== ANXA7 – Annexin, Canis lupus ==

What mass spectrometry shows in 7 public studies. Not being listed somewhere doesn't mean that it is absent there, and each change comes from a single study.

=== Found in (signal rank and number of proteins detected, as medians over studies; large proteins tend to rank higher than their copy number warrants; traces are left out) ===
* cerebrospinal fluid; rank 170 of 1000 (1 study)
* mammary tumor; rank 250 of 2000 (1 study)
* endothelial colony-forming cells; rank 520 of 7200 (1 study)
* SI-6 cells (Canis lupus familiaris with Influenza A virus); rank 480 of 1300 (1 study)
* MDCK cells (Canis lupus familiaris with Influenza A virus); rank 510 of 1300 (1 study)

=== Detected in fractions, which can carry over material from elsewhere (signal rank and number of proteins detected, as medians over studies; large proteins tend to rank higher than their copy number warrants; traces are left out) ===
* dog uterine stromal cells, extracellular vesicles; rank 79 of 2200 (1 study)
* proximal colon, mucus; rank 360 of 3200 (1 study)
* distal colon, mucus; rank 390 of 3600 (1 study)
* cecum, mucus; rank 350 of 2700 (1 study)
* duodenum, mucus; rank 530 of 3300 (1 study)
* cerebrospinal fluid, extracellular vesicles; rank 350 of 1300 (1 study)
* jejunum, mucus; rank 640 of 3500 (1 study)
* ileum, mucus; rank 610 of 3100 (1 study)

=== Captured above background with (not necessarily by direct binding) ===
* streptavidin pull-downs of APEX2 proximity-labelled proteins from MDCK-II cells | Pals1-APEX2-EGFP with H2O2 (0 min) vs no-peroxide control | 26x (n=3)
* streptavidin pull-downs of APEX2 proximity-labelled proteins from MDCK-II cells | Pals1-APEX2-EGFP (0 min) vs NES-APEX2 control | 7.3x (n=4)

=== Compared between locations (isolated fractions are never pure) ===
* pooled cerebrospinal fluid from dogs | SEC fraction 3 vs SEC fraction 5 | 6.5x higher (n=3)